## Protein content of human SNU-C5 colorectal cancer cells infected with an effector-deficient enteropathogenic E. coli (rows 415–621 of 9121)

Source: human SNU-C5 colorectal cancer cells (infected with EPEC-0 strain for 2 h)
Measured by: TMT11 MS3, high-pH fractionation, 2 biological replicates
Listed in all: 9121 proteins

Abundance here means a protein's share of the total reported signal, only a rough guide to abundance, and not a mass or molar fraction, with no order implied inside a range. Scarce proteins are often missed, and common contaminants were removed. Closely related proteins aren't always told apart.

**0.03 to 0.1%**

| gene | accession | protein name |
| --- | --- | --- |
| ABCF1 | Q8NE71 | ATP-binding cassette sub-family F member 1 |
| ACACA | Q13085 | Acetyl-CoA carboxylase 1 |
| ACADVL | P49748 | Very long-chain specific acyl-CoA dehydrogenase, mitochondrial |
| ACTR2 | P61160 | Actin-related protein 2 |
| ACTR3 | P61158 | Actin-related protein 3 |
| ADNP | Q9H2P0 | Activity-dependent neuroprotector homeobox protein |
| AFG3L2 | Q9Y4W6 | Mitochondrial inner membrane m-AAA protease component AFG3L2 |
| AGL | P35573 | Glycogen debranching enzyme |
| AHCTF1 | Q8WYP5 | Protein ELYS |
| AK2 | P54819 | Adenylate kinase 2, mitochondrial |
| ANXA6 | P08133 | Annexin A6 |
| AP1G1 | O43747 | AP-1 complex subunit gamma-1 |
| API5 | Q9BZZ5 | Apoptosis inhibitor 5 |
| ASCC3 | Q8N3C0 | Activating signal cointegrator 1 complex subunit 3 |
| ASPH | Q12797 | Aspartyl/asparaginyl beta-hydroxylase |
| BAIAP2 | Q9UQB8 | BAR/IMD domain-containing adapter protein 2 |
| BZW1 | Q7L1Q6 | eIF5-mimic protein 2 |
| CALM3 | P0DP25 | Calmodulin-3 |
| CALU | O43852 | Calumenin |
| CAPN2 | P17655 | Calpain-2 catalytic subunit |
| CAPRIN1 | Q14444 | Caprin-1 |
| CD2AP | Q9Y5K6 | CD2-associated protein |
| CKAP4 | Q07065 | Cytoskeleton-associated protein 4 |
| CLIP1 | P30622 | CAP-Gly domain-containing linker protein 1 |
| CLUH | O75153 | Clustered mitochondria protein homolog |
| CNDP2 | Q96KP4 | Cytosolic non-specific dipeptidase |
| CTNNB1 | P35222 | Catenin beta-1 |
| CTPS1 | P17812 | CTP synthase 1 |
| CUL3 | Q13618 | Cullin-3 |
| DCTN1 | Q14203 | Dynactin subunit 1 |
| DDX18 | Q9NVP1 | ATP-dependent RNA helicase DDX18 |
| DDX24 | Q9GZR7 | ATP-dependent RNA helicase DDX24 |
| DIS3 | Q9Y2L1 | Exosome complex exonuclease RRP44 |
| DLD | P09622 | Dihydrolipoyl dehydrogenase, mitochondrial |
| DNAJB1 | P25685 | DnaJ homolog subfamily B member 1 |
| DPYSL2 | Q16555 | Dihydropyrimidinase-related protein 2 |
| DYNC1LI1 | Q9Y6G9 | Cytoplasmic dynein 1 light intermediate chain 1 |
| EEF1D | P29692 | Elongation factor 1-delta |
| EHD4 | Q9H223 | EH domain-containing protein 4 |
| EIF2S1 | P05198 | Eukaryotic translation initiation factor 2 subunit 1 |
| EIF3D | O15371 | Eukaryotic translation initiation factor 3 subunit D |
| EIF3E | P60228 | Eukaryotic translation initiation factor 3 subunit E |
| EIF3I | Q13347 | Eukaryotic translation initiation factor 3 subunit I |
| EIF3J | O75822 | Eukaryotic translation initiation factor 3 subunit J |
| EIF4A1 | P60842 | Eukaryotic initiation factor 4A-I |
| EIF4B | P23588 | Eukaryotic translation initiation factor 4B |
| EIF5 | P55010 | Eukaryotic translation initiation factor 5 |
| EPS8L2 | Q9H6S3 | Epidermal growth factor receptor kinase substrate 8-like protein 2 |
| EXOSC10 | Q01780 | Exosome complex component 10 |
| FAM50A | Q14320 | Protein FAM50A |
| G6PD | P11413 | Glucose-6-phosphate 1-dehydrogenase |
| GAPVD1 | Q14C86 | GTPase-activating protein and VPS9 domain-containing protein 1 |
| GBF1 | Q92538 | Golgi-specific brefeldin A-resistance guanine nucleotide exchange factor 1 |
| GFM1 | Q96RP9 | Elongation factor G, mitochondrial |
| GLOD4 | Q9HC38 | Glyoxalase domain-containing protein 4 |
| GLRX3 | O76003 | Glutaredoxin-3 |
| GOLGA4 | Q13439 | Golgin subfamily A member 4 |
| GOT1 | P17174 | Aspartate aminotransferase, cytoplasmic |
| GOT2 | P00505 | Aspartate aminotransferase, mitochondrial |
| GPD2 | P43304 | Glycerol-3-phosphate dehydrogenase, mitochondrial |
| GSN | P06396 | Gelsolin |
| GSTO1 | P78417 | Glutathione S-transferase omega-1 |
| H1-2 | P16403 | Histone H1.2 |
| H1-3 | P16402 | Histone H1.3 |
| HADHB | P55084 | Trifunctional enzyme subunit beta, mitochondrial |
| HDGF | P51858 | Hepatoma-derived growth factor |
| HEXB | P07686 | Beta-hexosaminidase subunit beta |
| HMGCS1 | Q01581 | Hydroxymethylglutaryl-CoA synthase, cytoplasmic |
| HNRNPA1 | P09651 | Heterogeneous nuclear ribonucleoprotein A1 |
| HNRNPDL | O14979 | Heterogeneous nuclear ribonucleoprotein D-like |
| HNRNPUL1 | Q9BUJ2 | Heterogeneous nuclear ribonucleoprotein U-like protein 1 |
| HOOK1 | Q9UJC3 | Protein Hook homolog 1 |
| HP1BP3 | Q5SSJ5 | Heterochromatin protein 1-binding protein 3 |
| HSPA4L | O95757 | Heat shock 70 kDa protein 4L |
| HTATSF1 | O43719 | 17S U2 SnRNP complex component HTATSF1 |
| IDH1 | O75874 | Isocitrate dehydrogenase [NADP] cytoplasmic |
| IGF2R | P11717 | Cation-independent mannose-6-phosphate receptor |
| ILF2 | Q12905 | Interleukin enhancer-binding factor 2 |
| JUP | P14923 | Junction plakoglobin |
| KIF11 | P52732 | Kinesin-like protein KIF11 |
| LARP1 | Q6PKG0 | La-related protein 1 |
| LETM1 | O95202 | Mitochondrial proton/calcium exchanger protein |
| LGALS3 | P17931 | Galectin-3 |
| LIMA1 | Q9UHB6 | LIM domain and actin-binding protein 1 |
| LMNB2 | Q03252 | Lamin-B2 |
| LMO7 | Q8WWI1 | LIM domain only protein 7 |
| LONP1 | P36776 | Lon protease homolog, mitochondrial |
| MCM7 | P33993 | DNA replication licensing factor MCM7 |
| MTDH | Q86UE4 | Protein LYRIC |
| MTHFD1L | Q6UB35 | Monofunctional C1-tetrahydrofolate synthase, mitochondrial |
| MVP | Q14764 | Major vault protein |
| MYO1D | O94832 | Unconventional myosin-Id |
| NAA50 | Q9GZZ1 | N-alpha-acetyltransferase 50 |
| NAT10 | Q9H0A0 | RNA cytidine acetyltransferase |
| NCBP1 | Q09161 | Nuclear cap-binding protein subunit 1 |
| NNT | Q13423 | NAD(P) transhydrogenase, mitochondrial |
| NUFIP2 | Q7Z417 | FMR1-interacting protein NUFIP2 |
| NUP133 | Q8WUM0 | Nuclear pore complex protein Nup133 |
| NUP153 | P49790 | Nuclear pore complex protein Nup153 |
| NUP214 | P35658 | Nuclear pore complex protein Nup214 |
| OSBP | P22059 | Oxysterol-binding protein 1 |
| PDLIM5 | Q96HC4 | PDZ and LIM domain protein 5 |
| PDS5B | Q9NTI5 | Sister chromatid cohesion protein PDS5 homolog B |
| PFAS | O15067 | Phosphoribosylformylglycinamidine synthase |
| PGAM1 | P18669 | Phosphoglycerate mutase 1 |
| PGD | P52209 | 6-phosphogluconate dehydrogenase, decarboxylating |
| PGM1 | P36871 | Phosphoglucomutase-1 |
| PGM2 | Q96G03 | Phosphopentomutase |
| PHB1 | P35232 | Prohibitin 1 |
| PHGDH | O43175 | D-3-phosphoglycerate dehydrogenase |
| PKP2 | Q99959 | Plakophilin-2 |
| PKP3 | Q9Y446 | Plakophilin-3 |
| PLS1 | Q14651 | Plastin-1 |
| PLS3 | P13797 | Plastin-3 |
| POLDIP3 | Q9BY77 | Polymerase delta-interacting protein 3 |
| POLR2B | P30876 | DNA-directed RNA polymerase II subunit RPB2 |
| PPM1G | O15355 | Protein phosphatase 1G |
| PPP1R12A | O14974 | Protein phosphatase 1 regulatory subunit 12A |
| PRDX2 | P32119 | Peroxiredoxin-2 |
| PRDX5 | P30044 | Peroxiredoxin-5, mitochondrial |
| PRDX6 | P30041 | Peroxiredoxin-6 |
| PRKCSH | P14314 | Glucosidase 2 subunit beta |
| PRMT5 | O14744 | Protein arginine N-methyltransferase 5 |
| PRPF3 | O43395 | U4/U6 small nuclear ribonucleoprotein Prp3 |
| PRPF40A | O75400 | Pre-mRNA-processing factor 40 homolog A |
| PSIP1 | O75475 | PC4 and SFRS1-interacting protein |
| PSMA1 | P25786 | Proteasome subunit alpha type-1 |
| PSMA6 | P60900 | Proteasome subunit alpha type-6 |
| PSMC5 | P62195 | 26S proteasome regulatory subunit 8 |
| PSMC6 | P62333 | 26S proteasome regulatory subunit 10B |
| PSMD11 | O00231 | 26S proteasome non-ATPase regulatory subunit 11 |
| PSMD12 | O00232 | 26S proteasome non-ATPase regulatory subunit 12 |
| PSMD6 | Q15008 | 26S proteasome non-ATPase regulatory subunit 6 |
| PTPN1 | P18031 | Tyrosine-protein phosphatase non-receptor type 1 |
| PUF60 | Q9UHX1 | Poly(U)-binding-splicing factor PUF60 |
| RAB7A | P51149 | Ras-related protein Rab-7a |
| RBM14 | Q96PK6 | RNA-binding protein 14 |
| RBM25 | P49756 | RNA-binding protein 25 |
| RBM39 | Q14498 | RNA-binding protein 39 |
| ROCK2 | O75116 | Rho-associated protein kinase 2 |
| RPAP3 | Q9H6T3 | RNA polymerase II-associated protein 3 |
| RPL10 | P27635 | Large ribosomal subunit protein uL16 |
| RPL12 | P30050 | Large ribosomal subunit protein uL11 |
| RPL13 | P26373 | Large ribosomal subunit protein eL13 |
| RPL21 | P46778 | Large ribosomal subunit protein eL21 |
| RPL23 | P62829 | Large ribosomal subunit protein uL14 |
| RPL27A | P46776 | Large ribosomal subunit protein uL15 |
| RPL28 | P46779 | Large ribosomal subunit protein eL28 |
| RPL9 | P32969 | Large ribosomal subunit protein uL6 |
| RPLP2 | P05387 | Large ribosomal subunit protein P2 |
| RPS12 | P25398 | Small ribosomal subunit protein eS12 |
| RPS16 | P62249 | Small ribosomal subunit protein uS9 |
| RPS17 | P08708 | Small ribosomal subunit protein eS17 |
| RPS18 | P62269 | Small ribosomal subunit protein uS13 |
| RPS19 | P39019 | Small ribosomal subunit protein eS19 |
| RPS6 | P62753 | Small ribosomal subunit protein eS6 |
| RPS9 | P46781 | Small ribosomal subunit protein uS4 |
| RTF1 | Q92541 | RNA polymerase-associated protein RTF1 homolog |
| RUVBL2 | Q9Y230 | RuvB-like 2 |
| SAFB | Q15424 | Scaffold attachment factor B1 |
| SAMHD1 | Q9Y3Z3 | Deoxynucleoside triphosphate triphosphohydrolase SAMHD1 |
| SCP2 | P22307 | Sterol carrier protein 2 |
| SDHA | P31040 | Succinate dehydrogenase [ubiquinone] flavoprotein subunit, mitochondrial |
| SEC16A | O15027 | Protein transport protein Sec16A |
| SEPTIN2 | Q15019 | Septin-2 |
| SEPTIN7 | Q16181 | Septin-7 |
| SERPINB1 | P30740 | Leukocyte elastase inhibitor |
| SERPINH1 | P50454 | Serpin H1 |
| SET | Q01105 | Protein SET |
| SF3A3 | Q12874 | Splicing factor 3A subunit 3 |
| SH3GL1 | Q99961 | Endophilin-A2 |
| SLC25A24 | Q6NUK1 | Mitochondrial adenyl nucleotide antiporter SLC25A24 |
| SLC25A3 | Q00325 | Solute carrier family 25 member 3 |
| SMARCA5 | O60264 | SWI/SNF-related matrix-associated actin-dependent regulator of chromatin subfamily A member 5 |
| SNW1 | Q13573 | SNW domain-containing protein 1 |
| SPTBN2 | O15020 | Spectrin beta chain, non-erythrocytic 2 |
| SRP68 | Q9UHB9 | Signal recognition particle subunit SRP68 |
| SRSF1 | Q07955 | Serine/arginine-rich splicing factor 1 |
| SUPT5H | O00267 | Transcription elongation factor SPT5 |
| SUPT6H | Q7KZ85 | Transcription elongation factor SPT6 |
| SYNE2 | Q8WXH0 | Nesprin-2 |
| TCERG1 | O14776 | Transcription elongation regulator 1 |
| THRAP3 | Q9Y2W1 | Thyroid hormone receptor-associated protein 3 |
| TNPO1 | Q92973 | Transportin-1 |
| TP53BP1 | Q12888 | TP53-binding protein 1 |
| TPT1 | P13693 | Translationally-controlled tumor protein |
| TRIM29 | Q14134 | Tripartite motif-containing protein 29 |
| TRIP11 | Q15643 | Thyroid receptor-interacting protein 11 |
| TRMT10C | Q7L0Y3 | tRNA methyltransferase 10 homolog C |
| TTLL12 | Q14166 | Tubulin--tyrosine ligase-like protein 12 |
| TXLNA | P40222 | Alpha-taxilin |
| UACA | Q9BZF9 | Uveal autoantigen with coiled-coil domains and ankyrin repeats |
| UBAP2L | Q14157 | Ubiquitin-associated protein 2-like |
| UBTF | P17480 | Nucleolar transcription factor 1 |
| UFL1 | O94874 | E3 UFM1-protein ligase 1 |
| UNC45A | Q9H3U1 | Protein unc-45 homolog A |
| USO1 | O60763 | General vesicular transport factor p115 |
| USP14 | P54578 | Ubiquitin carboxyl-terminal hydrolase 14 |
| USP5 | P45974 | Ubiquitin carboxyl-terminal hydrolase 5 |
| UTRN | P46939 | Utrophin |
| VDAC1 | P21796 | Non-selective voltage-gated ion channel VDAC1 |
| VDAC2 | P45880 | Non-selective voltage-gated ion channel VDAC2 |
| VPS35 | Q96QK1 | Vacuolar protein sorting-associated protein 35 |
| XPO5 | Q9HAV4 | Exportin-5 |
| XPO7 | Q9UIA9 | Exportin-7 |
| ZNF185 | O15231 | Zinc finger protein 185 |
| ZNF638 | Q14966 | Zinc finger protein 638 |